**Bacillus subtilis ytsJ Bifunctional malic/malolactic enzyme [O34962]**

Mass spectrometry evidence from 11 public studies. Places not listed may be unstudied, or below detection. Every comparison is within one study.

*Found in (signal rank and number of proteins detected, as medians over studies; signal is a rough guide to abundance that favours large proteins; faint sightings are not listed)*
- pellicle biofilm — #210 of 2500 (1 study)
- cultured cells — #200 of 1700 (6 studies, 110 to 310)
- spores and germinating cells — #220 of 1500 (1 study)
- spores — #220 of 1300 (1 study)

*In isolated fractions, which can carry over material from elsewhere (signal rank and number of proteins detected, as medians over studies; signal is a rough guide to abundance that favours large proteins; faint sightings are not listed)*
- cultured cells, soluble fraction — #100 of 1700 (1 study)
- cultured cells, cytosol — #200 of 930 (2 studies, 180 to 210)

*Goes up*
- ymcA deletion vs wild type, before heat shock [Bacillus subtilis cultures grown in LB medium at 37 °C]: 2.4× (n=3)
- ymcA deletion vs wild type, 60 min after shift to 54 °C [Bacillus subtilis cultures grown in LB medium at 37 °C]: 1.8× (n=3)
- ymcA deletion vs wild type, late exponential phase [Bacillus subtilis 168 cells grown in LB]: 1.9× (n=4)
- ymcA deletion vs (p)ppGpp0 parent, late exponential phase [Bacillus subtilis 168 cells grown in LB]: 2.6× (n=4)

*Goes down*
- 3% ethanol (60 min) vs untreated [Bacillus subtilis PY79 wild-type cells]: 1.6× (n=3)
- 3% ethanol (60 min) vs untreated, in stressosome deletion strain [Bacillus subtilis PY79 cells with clean deletion of rsbRA-rsbS and all other stressosome components]: 1.6× (n=3)